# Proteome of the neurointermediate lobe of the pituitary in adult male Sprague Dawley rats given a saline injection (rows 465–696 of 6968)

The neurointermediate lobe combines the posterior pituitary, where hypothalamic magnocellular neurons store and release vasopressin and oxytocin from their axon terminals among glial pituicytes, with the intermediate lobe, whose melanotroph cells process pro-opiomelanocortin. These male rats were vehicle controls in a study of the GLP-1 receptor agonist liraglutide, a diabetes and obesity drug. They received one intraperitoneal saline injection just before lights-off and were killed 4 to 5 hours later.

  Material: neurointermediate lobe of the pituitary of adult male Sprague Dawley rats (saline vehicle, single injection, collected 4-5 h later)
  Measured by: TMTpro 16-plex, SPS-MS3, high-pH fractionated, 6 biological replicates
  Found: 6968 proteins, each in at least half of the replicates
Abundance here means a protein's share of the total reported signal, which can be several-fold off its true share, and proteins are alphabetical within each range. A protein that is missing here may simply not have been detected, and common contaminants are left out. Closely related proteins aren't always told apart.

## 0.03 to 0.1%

| Gene | Description |
| --- | --- |
| Abr | Active breakpoint cluster region-related protein |
| Acin1 | Apoptotic chromatin condensation inducer 1 |
| Acsbg1 | Long-chain-fatty-acid--CoA ligase ACSBG1 |
| Acsl1 | Long-chain-fatty-acid--CoA ligase 1 |
| Actr1a | Alpha-centractin |
| Acy1a | Aminoacylase-1A |
| Add3 | Gamma-adducin |
| Ago2 | Eukaryotic translation initiation factor 2C, 2, isoform CRA_b |
| Agrn | Agrin |
| Ak1 | Nucleoside-diphosphate kinase |
| Akap9 | A-kinase-anchoring protein 9 |
| Aldh3a2 | Aldehyde dehydrogenase family 3 member A2 |
| Aldh5a1 | Succinate-semialdehyde dehydrogenase, mitochondrial |
| Aldh9a1 | 4-trimethylaminobutyraldehyde dehydrogenase |
| Ankfy1 | Ankyrin repeat and FYVE domain-containing 1 |
| Anxa3 | Annexin A3 |
| Apoa1 | Apolipoprotein A-I |
| Apoh | Beta-2-glycoprotein 1 |
| Appl1 | Adaptor protein, phosphotyrosine-interacting with PH domain and leucine zipper 1 |
| Arfgef1 | Brefeldin A-inhibited guanine nucleotide-exchange protein 1 |
| Arl8a | ADP-ribosylation factor-like GTPase 8A |
| Atp5po | ATP synthase peripheral stalk subunit OSCP, mitochondrial |
| Atp6v0d1 | ATPase H+-transporting V0 subunit D1 |
| Atp6v1h | ATPase H+-transporting V1 subunit H |
| Atp9a | ATPase phospholipid-transporting 9A (putative) |
| Bcap31 | B cell receptor associated protein 31 |
| Ca1 | Carbonic anhydrase 1 |
| Cad | Carbamoyl-phosphate synthetase 2, aspartate transcarbamylase, and dihydroorotase |
| Cald1 | Non-muscle caldesmon |
| Cars | Cysteine--tRNA ligase |
| Cartpt | Cocaine- and amphetamine-regulated transcript protein |
| Cask | Peripheral plasma membrane protein CASK |
| Cbr1 | Carbonyl reductase |
| Ccdc80 | Coiled-coil domain-containing protein 80 |
| Cct6a | Chaperonin-containing TCP1 subunit 6A |
| Cd2ap | CD2-associated protein |
| Cdh2 | Cadherin-2 |
| Cetn2 | Centrin 2 |
| Cfb | Complement factor B |
| Cfh | Complement factor H |
| Ckap4 | Cytoskeleton-associated protein 4 |
| Cmpk1 | UMP-CMP kinase |
| Cnn3 | Calponin-3 |
| Cnot1 | CCR4-NOT transcription complex, subunit 1 |
| Cpt2 | Carnitine O-palmitoyltransferase 2, mitochondrial |
| Cul5 | Cullin-5 |
| Cycs | Cytochrome c, somatic |
| Cyfip2 | Cytoplasmic FMR1-interacting protein 2 |
| Dcn | Decorin |
| Ddx17 | RNA helicase |
| Ddx3x | DEAD box helicase 3, X-linked |
| Dhx15 | RNA helicase |
| Dhx9 | DExH-box helicase 9 |
| Dlg1 | Disks large homolog 1 |
| Dnajc13 | DnaJ heat shock protein family (Hsp40) member C13 |
| Dnajc6 | DnaJ heat shock protein family (Hsp40) member C6 |
| Dnm2 | Dynamin GTPase |
| Dock7 | Dedicator of cytokinesis 7 |
| Dpp3 | Dipeptidyl peptidase 3 |
| Dpysl3 | Dihydropyrimidinase-related protein 3 |
| Dpysl4 | Dihydropyrimidinase-related protein 4 |
| Dsp | Desmoplakin |
| Dync1i2 | Cytoplasmic dynein 1 intermediate chain 2 |
| Dync1li1 | Dynein light intermediate chain |
| Dync1li2 | Dynein light intermediate chain |
| Eef1a2 | Elongation factor 1-alpha 2 |
| Ehd4 | EH-domain-containing 4 |
| Eif2s2 | Eukaryotic translation initiation factor 2 subunit beta |
| Eif4a1 | Eukaryotic translation initiation factor 4A1 |
| Eif4g2 | Eukaryotic translation initiation factor 4, gamma 2 |
| Eif4g3 | Eukaryotic translation initiation factor 4 gamma, 3 |
| Eif5 | Eukaryotic translation initiation factor 5 |
| Eif5a | Eukaryotic translation initiation factor 5A-1 |
| Elapor1 | Endosome-lysosome associated apoptosis and autophagy regulator 1 |
| Elp1 | Elongator complex protein 1 |
| ENSRNOG00000062927 | Histone H2A |
| Epb41l2 | Erythrocyte membrane protein band 4.1-like 2 |
| Eps15l1 | Epidermal growth factor receptor pathway substrate 15-like 1 |
| Erc1 | ELKS/Rab6-interacting/CAST family member 1 |
| Erp44 |  |
| Esyt1 | Extended synaptotagmin-1 |
| Etfb | Electron transfer flavoprotein subunit beta |
| Fgb | Fibrinogen beta chain |
| Fkbp4 | Peptidyl-prolyl cis-trans isomerase FKBP4 |
| Flot1 | Flotillin-1 |
| Fscn1 | Fascin |
| Gaa | Lysosomal alpha-glucosidase |
| Gbf1 | Golgi brefeldin A-resistant guanine nucleotide exchange factor 1 |
| Glod4 | Glyoxalase domain-containing protein 4 |
| Glul | Glutamine synthetase |
| Gnao1 | Guanine nucleotide-binding protein G(o) subunit alpha |
| Gnb1 | Guanine nucleotide-binding protein G(I)/G(S)/G(T) subunit beta-1 |
| Golga3 | Golgin A3 |
| Gpd2 | Glycerol-3-phosphate dehydrogenase, mitochondrial |
| Gripap1 | GRIP1-associated protein 1 |
| Gstm1 | Glutathione S-transferase Mu 1 |
| Gsto1 | Glutathione S-transferase omega-1 |
| Gtf2i | General transcription factor II-I |
| Hars | Histidyl-tRNA synthetase 1 |
| Hnrnpa3 | Heterogeneous nuclear ribonucleoprotein A3 |
| Hnrnpd | Heterogeneous nuclear ribonucleoprotein D0 |
| Hspa12a | Heat shock 70kDa protein 12A (Predicted), isoform CRA_a |
| Idh1 | Isocitrate dehydrogenase [NADP] cytoplasmic |
| Idh3B | Isocitrate dehydrogenase [NAD] subunit beta, mitochondrial |
| Ilk | Scaffold protein ILK |
| Impact | Protein IMPACT |
| Impdh2 | Inosine-5'-monophosphate dehydrogenase 2 |
| Ina | Alpha-internexin |
| Kif13b | Kinesin family member 13B |
| Kif1a | Kinesin-like protein KIF1A |
| Kif21a | Kinesin-like protein |
| Klc1 | Kinesin light chain 1 |
| Klc2 | Kinesin light chain 2 |
| L1cam | Neural cell adhesion molecule L1 |
| Lamb1 | Laminin subunit beta 1 |
| LOC100912571 | Eukaryotic translation initiation factor 4 gamma, 1 |
| LOC102557111 | WAS/WASL-interacting protein family member 3-like |
| LOC108349606 | 60S ribosomal protein L7a |
| Man2c1 | Alpha-mannosidase |
| Map7d2 | MAP7 domain-containing protein 2 |
| Mapk1 | Mitogen-activated protein kinase 1 |
| Mars | Methionine--tRNA ligase, cytoplasmic |
| Mvp | Major vault protein |
| Myo1b | Unconventional myosin-Ib |
| Myo1c | Unconventional myosin-Ic |
| Nampt | Nicotinamide phosphoribosyltransferase |
| Napg | NSF attachment protein gamma |
| Nars | Asparaginyl-tRNA synthetase 1 |
| Ndufa10 | NADH dehydrogenase [ubiquinone] 1 alpha subcomplex subunit 10, mitochondrial |
| Ndufv1 | NADH dehydrogenase [ubiquinone] flavoprotein 1, mitochondrial |
| Nln | Neurolysin, mitochondrial |
| Nme1 | Nucleoside diphosphate kinase A |
| Nsfl1c | NSFL1 cofactor p47 |
| Nucb2 | Nucleobindin-2 |
| Ola1 | Obg-like ATPase 1 |
| Osbp | Oxysterol-binding protein |
| Pafah1b1 | Platelet-activating factor acetylhydrolase IB subunit alpha |
| Pak2 | Serine/threonine-protein kinase PAK 2 |
| Pdhb | Pyruvate dehydrogenase E1 component subunit beta, mitochondrial |
| Pds5b | Sister chromatid cohesion protein PDS5 homolog B |
| Phb1 | Prohibitin 1 |
| Ppme1 | Protein phosphatase methylesterase 1 |
| Prdx6 | Peroxiredoxin-6 |
| Prep | Prolyl endopeptidase |
| Prkar2a | cAMP-dependent protein kinase type II-alpha regulatory subunit |
| Prkcsh | Glucosidase 2 subunit beta |
| Prpsap2 | Phosphoribosyl pyrophosphate synthase-associated protein 2 |
| Prrc2c | Proline-rich coiled-coil 2C |
| Prune2 | Protein prune homolog 2 |
| Psma5 | Proteasome subunit alpha type |
| Psma6 | Proteasome subunit alpha type-6 |
| Psmc6 | Proteasome 26S subunit, ATPase 6 |
| Psmd12 | Proteasome (Prosome, macropain) 26S subunit, non-ATPase, 12 |
| Psmd13 | 26S proteasome non-ATPase regulatory subunit 13 |
| Ptpn11 | Tyrosine-protein phosphatase non-receptor type 11 |
| Ptprn | Receptor-type tyrosine-protein phosphatase-like N |
| Qdpr | Dihydropteridine reductase |
| Rab10 | RAB10, member RAS oncogene family |
| Rab14 | Ras-related protein Rab-14 |
| Rab1b | Ras-related protein Rab-1B |
| Rab2a | Ras-related protein Rab-2A |
| Rab3b | Ras-related protein Rab-3B |
| Rabgap1 | G protein-coupled receptor 21 (Predicted), isoform CRA_a |
| Rac1 | Ras-related C3 botulinum toxin substrate 1 |
| Rack1 | Small ribosomal subunit protein RACK1 |
| Ran | GTP-binding nuclear protein Ran |
| Rangap1 | RAN GTPase-activating protein 1 |
| Rap1gds1 | Rap1 GTPase-GDP dissociation stimulator 1 |
| Rcn2 | Reticulocalbin-2 |
| Rhoa | Transforming protein RhoA |
| Rpl10a | Large ribosomal subunit protein uL1 |
| Rpl13a | 60S ribosomal protein L13a |
| Rpl3 | Large ribosomal subunit protein uL3 |
| Rpl7 | Large ribosomal subunit protein uL30 |
| Rplp0 | Large ribosomal subunit protein uL10 |
| Rps3 | Small ribosomal subunit protein uS3 |
| Rps9 | Small ribosomal subunit protein uS4 |
| Rpsa | Small ribosomal subunit protein uS2 |
| Rtcb | RNA-splicing ligase RtcB homolog |
| Sar1a | Inorganic diphosphatase |
| Scfd1 | Sec1 family domain-containing protein 1 |
| Sdha | Succinate dehydrogenase [ubiquinone] flavoprotein subunit, mitochondrial |
| Sec23a | Protein transport protein SEC23 |
| Sec23ip | RCG40648, isoform CRA_b |
| Selenbp1 | Methanethiol oxidase |
| Serpina3k | Serine protease inhibitor A3K |
| Serpina3l | Serine protease inhibitor A3L |
| Serpinh1 | Serpin H1 |
| Sf3a1 | Splicing factor 3a, subunit 1 |
| Sf3a3 | Splicing factor 3a, subunit 3 |
| Sf3b1 | Splicing factor 3b, subunit 1 |
| Sf3b2 | Splicing factor 3b, subunit 2 |
| Sf3b3 | Splicing factor 3b, subunit 3 |
| Sgsm1 | Small G protein-signaling modulator 1 |
| Skp1 | S-phase kinase-associated protein 1 |
| Slc25a11 | Mitochondrial 2-oxoglutarate/malate carrier protein |
| Slc27a1 | Long-chain fatty acid transport protein 1 |
| Slk | STE20-like serine/threonine-protein kinase |
| Smarcc2 | SWI/SNF-related, matrix-associated, actin-dependent regulator of chromatin, subfamily c, member 2 |
| Snap91 | Clathrin coat assembly protein AP180 |
| Srp54 | Signal recognition particle subunit SRP54 |
| Stx1b | Syntaxin-1B |
| Suclg2 | Succinate--CoA ligase |
| Sugt1 | Protein SGT1 homolog |
| Syncrip | Heterogeneous nuclear ribonucleoprotein Q |
| Syne2 | Spectrin repeat-containing nuclear envelope protein 2 |
| Synm | RCG24674, isoform CRA_b |
| Tagln | Transgelin |
| Tars | Threonine--tRNA ligase |
| Tdrd7 | Tudor domain-containing protein 7 |
| Tll1 | Metalloendopeptidase |
| Tnc | Tenascin C |
| Tpm1 | Tropomyosin alpha-1 chain |
| Tppp3 | Tubulin polymerization-promoting protein family member 3 |
| Trip11 | Thyroid hormone receptor interactor 11 |
| Ttc37 | Tetratricopeptide repeat domain 37 |
| Tubb4a | Tubulin beta chain |
| Txnrd1 | Thioredoxin reductase 1, cytoplasmic |
| Uba2 | Ubiquitin-like modifier-activating enzyme 2 |
| Ube2n | Ubiquitin-conjugating enzyme E2 N |
| Ube2o | Ubiquitin-conjugating enzyme E2O |
| Ufl1 | E3 UFM1-protein ligase 1 |
| Usp14 | Ubiquitin carboxyl-terminal hydrolase |
| Usp47 | Ubiquitin carboxyl-terminal hydrolase 47 |
| Usp7 | Ubiquitin carboxyl-terminal hydrolase 7 |
| Vdac3 | Non-selective voltage-gated ion channel VDAC3 |
| Vgf | Neurosecretory protein VGF |
| Vwa8 | von Willebrand factor A domain-containing 8 |
| Wars | Tryptophan--tRNA ligase, cytoplasmic |
| Washc2 | WASH complex subunit 2 |
| Xpnpep1 | X-prolyl aminopeptidase (Aminopeptidase P) 1, soluble, isoform CRA_a |
| Yars1 | Tyrosine--tRNA ligase, cytoplasmic |